**THBS4 Thrombospondin-4 in Homo sapiens**

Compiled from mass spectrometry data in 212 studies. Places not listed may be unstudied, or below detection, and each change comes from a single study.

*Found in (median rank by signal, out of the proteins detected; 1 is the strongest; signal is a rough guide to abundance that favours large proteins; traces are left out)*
• muscle-tendon tissue: #71 of 3000 (1 study)
• outer annulus fibrosus: #58 of 1500 (1 study)
• palmar fascia: #23 of 160 (1 study)
• articular cartilage: #170 of 3800 (2 studies, 62 to 280)
• synovial membrane: #270 of 7000 (1 study)
• inner annulus fibrosus: #110 of 970 (1 study)
• NP/inner annulus fibrosus: #150 of 990 (1 study)
• nucleus pulposus: #140 of 830 (1 study)
• articular cartilage superficial zone: #64 of 120 (1 study)
• interventricular septum: #450 of 5400 (1 study)
• diffuse intrinsic pontine glioma cells: #340 of 2600 (1 study)
• follicular fluid: #300 of 980 (1 study)
• heart: #560 of 3100 (4 studies, 220 to 1100)
• aqueous humor: #280 of 740 (6 studies, 190 to 410)
• left atrium: #760 of 5300 (1 study)
• synovial fluid: #250 of 490 (1 study)
• aortic valve: #740 of 3800 (1 study)
• blood plasma: #290 of 530 (15 studies, middle half 260 to 340)
• surgical drain fluid: #540 of 1700 (1 study)
• vitreous humor: #340 of 640 (1 study)
• left ventricle: #950 of 5000 (5 studies, 500 to 1100)
• sonicate fluid: #710 of 2700 (1 study)
• mitral valve: #610 of 1900 (2 studies, 330 to 890)
• cerebrospinal fluid: #460 of 1000 (14 studies, middle half 390 to 540)
• semen: #620 of 1800 (1 study)
• seminal plasma: #420 of 780 (1 study)
• colon organoids: #1300 of 7500 (1 study)
• WI-38 cells: #790 of 2500 (1 study)
• blood serum: #370 of 540 (4 studies, 270 to 610)
• cartilage: #400 of 620 (1 study)
• trigeminal ganglion: #760 of 2300 (1 study)
• pancreatic stroma: #1200 of 5300 (1 study)
• left ventricle myocardium: #920 of 2700 (2 studies, 480 to 1400)
• oral squamous cell carcinoma tissue: #730 of 1700 (1 study)
• 3D intestinal model: #590 of 1100 (1 study)
• urine: #700 of 1500 (7 studies, 310 to 1200)
• lymph node perfusate: #770 of 1500 (1 study)
• myocardium: #1100 of 2800 (1 study)
• pancreatic tumor: #1900 of 8200 (2 studies, 1700 to 2100)
• pancreatic tumor stroma: #960 of 1900 (1 study)
• tonsil: #1000 of 2200 (1 study)
• amniotic fluid: #930 of 1800 (1 study)
• heart left ventricle: #1200 of 3100 (5 studies, 820 to 1600)
• thoracic aorta: #1900 of 6800 (1 study)
• anus: #1200 of 2600 (1 study)
• oral squamous cell carcinoma: #1700 of 4600 (1 study)
• CD4+CCR6+ T cells: #1700 of 5000 (1 study)
• colon: #1700 of 4600 (2 studies, 850 to 2500)
• prostate: #1300 of 2500 (1 study)
• drain fluid: #1000 of 1500 (1 study)
• breast: #1400 of 2600 (1 study)
• placenta barrier model: #2300 of 7000 (1 study)
• skeletal muscle: #1400 of 2600 (12 studies, middle half 900 to 1900)
• meibomian gland carcinoma cells: #1700 of 3800 (1 study)
• appendix: #1300 of 2000 (1 study)
• left atrial appendage: #1400 of 2200 (1 study)
• cartilage chondrocytes: #1700 of 3100 (1 study)
• subcutaneous adipose tissue: #2100 of 4800 (2 studies, 1600 to 2700)
• HFF-1 cells: #2000 of 4000 (1 study)
• soleus muscle: #2100 of 4700 (2 studies, 1900 to 2400)
• colon submucosa/wall: #1700 of 3000 (1 study)
• pancreatic neuroendocrine neoplasm: #2700 of 7000 (1 study)
• exocrine pancreas parenchyma: #2600 of 5900 (1 study)
• peripheral blood AML blasts: #2600 of 5500 (1 study)
• intermediate monocytes: #2300 of 4100 (1 study)
• femoral artery: #2200 of 3600 (1 study)
• transplanted colon organoids: #3100 of 6700 (1 study)
• 3D bone model: #2200 of 3300 (1 study)
• melanoma: #2900 of 6100 (2 studies, 880 to 5000)
• thyroid gland: #2400 of 4000 (1 study)
• right atrium: #2800 of 5300 (1 study)
• carotid atherosclerotic plaque: #2600 of 4400 (1 study)
• tumor: #3100 of 6200 (1 study)
• medulloblastoma: #3600 of 8200 (1 study)
• medulloblastoma tumor: #3700 of 8300 (1 study)
• THP-1 macrophages (Homo sapiens with Vaccinia virus): #3500 of 7200 (1 study)
• peripheral blood leukemia cells: #3100 of 5600 (3 studies, 3100 to 3900)
• head and neck squamous cell carcinoma tumor: #4000 of 9200 (1 study)
• colorectal tumor: #4200 of 10000 (1 study)
• right atrial appendage: #2700 of 3900 (1 study)
• COR-L24 cells: #3900 of 8500 (1 study)
• sperm: #3600 of 6800 (2 studies, 2300 to 4900)
• T cells: #2800 of 4000 (1 study)
• midbrain organoids: #3500 of 6300 (1 study)
• Huh7 cells (Homo sapiens with SARS coronavirus): #3700 of 6500 (1 study)
• breast tumor: #3600 of 5800 (2 studies, 3300 to 3800)
• ovarian tumor: #4400 of 7700 (2 studies, 3800 to 5000)
• THP-1 cells: #4300 of 7100 (1 study)
• kidney tubulointerstitium: #4200 of 6800 (1 study)
• LP-1 cells: #4700 of 8100 (1 study)
• Huh7 cells: #4600 of 7300 (2 studies, 3800 to 5500)
• SW620 cells: #4800 of 7200 (1 study)
• articular chondrocytes: #5000 of 7200 (1 study)
• foreskin fibroblasts: #5800 of 9000 (1 study)
• NCI-H929 cells: #5700 of 8500 (1 study)
• OPM-2 cells: #5600 of 8100 (1 study)

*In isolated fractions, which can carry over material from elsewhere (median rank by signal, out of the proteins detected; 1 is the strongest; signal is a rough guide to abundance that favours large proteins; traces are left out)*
• brain microvascular endothelial cells, extracellular vesicles: #57 of 1500 (1 study)
• palmar fascia, decellularized extracellular matrix: #34 of 430 (1 study)
• palmar fascia, culture medium: #20 of 140 (1 study)
• MDA-MB-231 cells, exosomes: #79 of 530 (1 study)
• T-47D cells, extracellular vesicles: #94 of 690 (1 study)
• fibroblasts, culture medium: #95 of 400 (1 study)
• blood plasma, depleted of abundant proteins: #200 of 1600 (11 studies, middle half 140 to 240)
• PANC-1 cells, extracellular vesicles: #250 of 2500 (1 study)
• MHCCLM3 cells, extracellular vesicles: #220 of 1500 (1 study)
• blood plasma, extracellular vesicles: #250 of 1500 (3 studies, 39 to 320)
• cerebrospinal fluid, extracellular vesicles: #240 of 1300 (1 study)
• MOLM-14 cells, extracellular vesicles: #370 of 2800 (1 study)
• aorta, heparin cation exchange peak: #310 of 1900 (1 study)
• MHCC97L cells, extracellular vesicles: #290 of 1500 (1 study)
• K562 cells, extracellular vesicles: #300 of 1200 (1 study)
• breast adipose tissue, extracellular vesicles: #430 of 2300 (1 study)
• blood serum, depleted of abundant proteins: #310 of 1100 (2 studies, 250 to 360)
• ARPE-19 cells, extracellular vesicles: #420 of 1700 (1 study)
• C91/PL cells, virions (Homo sapiens with Human T-lymphotropic virus 1): #490 of 2100 (1 study)
• MDA-MB-231 cells, extracellular vesicles: #520 of 1900 (1 study)
• iPSC-derived astrocytes, culture medium: #870 of 3100 (1 study)

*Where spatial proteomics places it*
• cytosol (UniProt gives endoplasmic reticulum and sarcoplasmic reticulum): NCI-H727 cells

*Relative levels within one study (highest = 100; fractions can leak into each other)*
• left atrium 100, left ventricle 74, right atrium 9
• COR-L24 cells 100, KYSE-270 cells 5
• fractions of blood plasma: depleted of abundant proteins 100, extracellular vesicles 49

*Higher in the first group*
• myelomeningocele vs healthy fetuses — amniotic fluid supernatant from human fetal pregnancies — 2.2× (n=18)
• osteogenic induction for 14 days vs growth medium (day 0), mock control cells — human ASC/TERT1 adipose-derived mesenchymal stem cells carrying an empty vector — 3.7× (n=3)
• 4 months after COVID-19 vs acute phase — serum from human adults depleted of abundant proteins — 5.2× (n=16)
• embryoid body differentiation vs undifferentiated stem cells — embryoid bodies differentiated from human H9 embryonic stem cells vs human H9 embryonic stem cells — 1.9× (n=3)
• embryoid body differentiation vs undifferentiated stem cells — embryoid bodies differentiated from human HS980 embryonic stem cells vs human HS980 embryonic stem cells — 1.6× (n=3)
• SBDS siRNA vs AllStars control siRNA, 2 days — human foreskin fibroblast line hFF — 1.4× (n=3)
• TSPAN3 overexpression vs CD63 overexpression — extracellular vesicles from human HEK-293T cells — 2.6× (n=3)
• PRMT6 knockout vs wild type — human HepG2 cells — 1.7× (n=3)
• MVA infection (18 h) vs mock-infected — human HFFF-TERT telomerase-immortalised foreskin fibroblasts — 2.7× (n=2)
• MVA infection with cytosine arabinoside (18 h) vs mock-infected — human HFFF-TERT telomerase-immortalised foreskin fibroblasts — 2.6× (n=2)
• RSL3 vs vehicle (DMSO) — human HT-1080 fibrosarcoma cells — 1.5× (n=3)
• 10 mM FAC vs untreated — human Huh7 hepatoma cells — 1.8× (n=4)
• 10 mM FAC with copper vs untreated — human Huh7 hepatoma cells — 1.6× (n=4)
• hydrogen peroxide (2 h, lysed 24 h later) vs untreated — proliferative early-passage human IMR90 lung fibroblasts — 1.7× (n=3)
• day 1 vs day 0 of neuronal differentiation — H9 human embryonic stem cells differentiating into induced neurons by NGN2 induction — 2.1× (n=2)
• day 2 vs day 0 of neuronal differentiation — H9 human embryonic stem cells differentiating into induced neurons by NGN2 induction — 2.5× (n=2)
• day 4 vs day 0 of neuronal differentiation — H9 human embryonic stem cells differentiating into induced neurons by NGN2 induction — 2.6× (n=2)
• day 6 vs day 0 of neuronal differentiation — H9 human embryonic stem cells differentiating into induced neurons by NGN2 induction — 2.7× (n=2); this study has 3 more such comparisons
• day 14 of neuronal induction vs undifferentiated iPSCs — human iPSC-derived cells carrying doxycycline-inducible NGN2, cultured feeder-free — quantified only in Day 14 neurons (n=3)
• pitavastatin (24 h) vs DMSO, in LacZ-expressing cells — chronically BRAF-inhibitor adapted human K029A melanoma cells — 2× (n=3)
• aortic valve stenosis vs mitral valve regurgitation — left ventricular myocardial tissue of human adults — 2.3× (n=17)
• wild-type FLI1 overexpression vs empty vector — human MEG-01 megakaryoblastic cells — 1.6× (n=4)
• E14 (1 µM, 18 h) vs DMSO — human MM.1S multiple myeloma cells — 2× (n=4)
• ALKAL2 with lorlatinib vs ALKAL2 alone, 24 h — human NB1 neuroblastoma cells — 3.5× (n=2)
• BCL2 inhibitor (72 h) vs DMSO — human high-grade serous ovarian cancer cells — 3.2× (n=3)
• 500 nM brequinar (7 days) vs DMSO — human PaTu-8902 pancreatic cancer cells — 1.3× (n=3)
• 5 uM brequinar (7 days) vs DMSO — human PaTu-8902 pancreatic cancer cells — 1.5× (n=3)
• HFrEF with right ventricular dysfunction vs non-failing donor hearts — right ventricular myocardium of human hearts — 2.8× (n=10)
• DOT1L inhibitor plus EZH2 inhibitor vs DMSO — human SU-DHL-6 diffuse large B cell lymphoma cells — 1.8× (n=4)
• hypoxia vs normoxia, both at pH 6.4 — human SW1222 colorectal cancer cells — 1.5× (n=3)
• acidic pH 6.4 vs pH 7.4, both in hypoxia — human SW1222 colorectal cancer cells — 1.6× (n=3)
• Semliki Forest virus infection vs mock — human THP-1 cells — quantified only in SFV infected (n=4)
• MVA infection (12 h) vs mock-infected (12 h) — PMA-differentiated human THP-1 macrophages — 4.4× (n=2)
• MVA infection with cytosine arabinoside (12 h) vs mock-infected (12 h) — PMA-differentiated human THP-1 macrophages — 4.3× (n=2)
• heat-inactivated MVA (12 h) vs mock-infected (12 h) — PMA-differentiated human THP-1 macrophages — 1.8× (n=2)
• PMA-differentiated M0 macrophages vs undifferentiated THP-1 monocytes — PMA-differentiated human THP-1 macrophages vs human THP-1 cells — 3.5× (n=3)
• recipients 4 weeks after transplantation vs donors before transplantation — urine of people in living kidney transplantation — 1.7× (n=23)

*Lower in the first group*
• activated platelet-rich plasma vs platelet-poor plasma — blood plasma fractions of elderly patients after depletion of abundant proteins — 1.5× (n=32)
• gastric carcinoma after surgery vs healthy controls — low molecular weight protein fraction of human serum — 1.9× (n=13)
• COVID-19 patients vs healthy controls — high-abundance-protein-depleted serum from adult humans — 1.8× (n=7)
• neoplastic parenchyma vs histologically healthy acinar parenchyma — microdissected parenchymal regions of pancreas from pancreatic ductal adenocarcinoma patients — 2.6× (n=9)
• 5 uM alpha-amanitin (24 h) vs DMSO control — secretome (conditioned medium) of human Huh-7 cells — 2.1× (n=2)
• Inflachromene (5 days) vs untreated — proliferative early-passage human IMR90 lung fibroblasts — 7.3× (n=3)
• iPSC 201B7 vs parental dermal fibroblasts — human induced pluripotent stem cells 201B7 vs human dermal fibroblasts HDF1388 in culture — 2.9× (n=3)
• erdafitinib-resistant vs parental — human JMSU1 bladder cancer cells — 7.6× (n=3)
• palbociclib (7 days) vs DMSO — serum-free culture medium of human MDA-MB-231 breast cancer cells — 1.9× (n=3)
• IFN-γ (24 h) vs no IFN-γ, both with PTP4A1 siRNA — human NCI-H1944 lung adenocarcinoma cells — 1.7× (n=3)
• periprosthetic joint infection vs non-infectious arthroplasty failure — sonicate fluid from arthroplasty components removed at revision surgery from people — 3.3× (n=24)
• TNF plus cycloheximide (24 h) vs before treatment — culture supernatant of human THP-1 cells — 3.2× (n=4)

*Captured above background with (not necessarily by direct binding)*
• OxPAPC liposome pull-down vs PAPC liposome pull-down, CHAPS eluate — streptavidin-bead pull-downs from pooled human blood plasma — 3.4× (n=3)

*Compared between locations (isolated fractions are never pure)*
• heparin cation exchange peak vs protein extract — guanidine-HCl extracts of thoracic aortic aneurysm tissue from patients — 17× higher (n=4)
• P1 subpopulation vs unfractionated bulk sEVs — Homo sapiens cardiac progenitor cells extracellular vesicles — quantified only in Bulk sEVs (n=4)
• P3 subpopulation vs unfractionated bulk sEVs — Homo sapiens cardiac progenitor cells extracellular vesicles — 3× higher (n=4)
• P3 vs P2 subpopulation — small extracellular vesicles from human cardiac progenitor cell cultures, SEC-separated — 3.2× higher (n=4)
• extracellular vesicles vs input CSF — Homo sapiens cerebrospinal fluid — 2.9× higher (n=2, technical repeats)
• stroma vs tumor epithelium — Homo sapiens — 9.7× higher (n=15)
• right atrium vs left atrium — human heart tissue biopsies from patients undergoing mitral valve surgery — 11× lower (n=3)
• subacromial bursa vs supraspinatus tendon — Homo sapiens — 2.6× lower (n=7)
• synovial fluid vs blood plasma — Homo sapiens — 1.9× higher (n=9)